Saccharomyces cerevisiae Transcription initiation factor IIE subunit beta (TFA2)

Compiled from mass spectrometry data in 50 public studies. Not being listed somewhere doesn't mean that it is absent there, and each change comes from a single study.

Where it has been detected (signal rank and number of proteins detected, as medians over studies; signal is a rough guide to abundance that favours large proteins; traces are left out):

* cultured cells	#1800 of 3700 (44 studies, middle half 1200 to 2100)
* colonies	#1700 of 2500 (1 study)

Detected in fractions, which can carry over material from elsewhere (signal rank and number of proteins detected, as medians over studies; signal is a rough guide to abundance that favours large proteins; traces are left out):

* cultured cells, chromatin	#740 of 4000 (1 study)
* cultured cells, 78,000 g pellet	#770 of 2800 (1 study)
* cultured cells, crude membranes	#990 of 3500 (1 study)

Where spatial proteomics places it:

* nucleus	yeast cells

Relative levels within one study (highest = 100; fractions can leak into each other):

* fractions of cultured cells: crude membranes 100, whole 84, ER membranes, Rtn1 immunoisolation 17, carbonate-washed membranes 10
* fractions of cultured cells: 30 kDa filter retentate 100, 50 kDa filter retentate 49, 100 kDa filter retentate 20
* fractions of cultured cells: 78,000 g pellet 100, 24,000 g pellet 39, 1,000 g pellet 27, cytosol 25, down to 6,000 g pellet 17

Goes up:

* soluble fraction of Saccharomyces cerevisiae cultures; 37 °C for 30 min then recovery at 25 °C vs 25 °C: 3.3x (n=3)

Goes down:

* soluble fraction of Saccharomyces cerevisiae cultures; 46 °C for 10 min vs 25 °C: 2.9x (n=3)
* soluble fraction of Saccharomyces cerevisiae cultures; 46 °C for 30 min vs 25 °C: 4x (n=3)
* chromatin fraction of alpha-factor G1-arrested Saccharomyces cerevisiae cells; Zeocin vs untreated, in wild-type cells: 2.4x (n=3)
* Saccharomyces cerevisiae cells; 42 °C for 60 min vs 25 °C, Hsf1-depleted Msn2/4-deleted cells: 2.1x (n=3)
* Saccharomyces cerevisiae cells; 37 °C for 60 min vs 25 °C, Hsf1-depleted Msn2/4-deleted cells: 1.8x (n=3)

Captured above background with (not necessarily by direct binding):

* TAP pull-downs from Saccharomyces cerevisiae BY4741 cells grown in YPD; Prp43-TAP pull-down vs untagged control pull-down: quantified only in Prp43-TAP (n=4)

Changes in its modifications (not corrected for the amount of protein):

* S106 phosphorylation (P36145): Saccharomyces cerevisiae cells grown in synthetic dextrose complete medium; rapamycin for 1 h vs untreated, in npr1 deletion cells: 1.7x higher (n=3)
* S21 phosphorylation (P36145): Saccharomyces cerevisiae wild-type cells grown in synthetic dextrose complete medium; nitrogen starvation vs exponential growth, wild type: 2.1x lower (n=6)
* S52 phosphorylation (P36145): Saccharomyces cerevisiae wild-type cells grown in synthetic dextrose complete medium; nitrogen starvation vs exponential growth, wild type: 2.8x lower (n=6)
* S96 phosphorylation (P36145): Saccharomyces cerevisiae BY4741 cells; starvation vs exponential growth: quantified only in Exponential (n=2)
* S97 phosphorylation (P36145): Saccharomyces cerevisiae BY4741 cells; starvation vs exponential growth: 25x lower (n=2)